**Trypanosoma cruzi Tc00.1047053508503.100 (Uncharacterized protein)**

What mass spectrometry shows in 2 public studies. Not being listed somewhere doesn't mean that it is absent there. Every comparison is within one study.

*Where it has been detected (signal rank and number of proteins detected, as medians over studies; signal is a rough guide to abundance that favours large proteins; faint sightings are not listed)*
cultured cells — #760 of 1900 (1 study)
cultured cells — #1300 of 1900 (1 study)

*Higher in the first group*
metacyclic trypomastigotes vs epimastigotes [Trypanosoma cruzi Sylvio X10 metacyclic trypomastigotes purified from culture vs Trypanosoma cruzi Sylvio X10 epimastigotes from axenic culture]: 1.6× (n=4)